Title: Drosophila melanogaster Phosphatidylinositol-4,5-bisphosphate 4-phosphatase (Dmel\CG6707) [Q9VT69]

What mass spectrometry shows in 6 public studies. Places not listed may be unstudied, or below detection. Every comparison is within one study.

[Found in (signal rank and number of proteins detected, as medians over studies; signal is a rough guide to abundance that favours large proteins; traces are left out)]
embryo [no. 820 of 1600 (1 study)]
larva [no. 2000 of 5000 (1 study)]
testis [no. 2200 of 5700 (1 study)]
head [no. 2400 of 5500 (2 studies, 1900 to 2800)]

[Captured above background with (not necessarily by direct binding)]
streptavidin pull-downs of biotinylated proteins from flies with pan-neuronal expression of TurboID-Rab2 | active TurboID-Rab2 Q65L vs inactive TurboID-Rab2 S20N | 40-fold (n=4)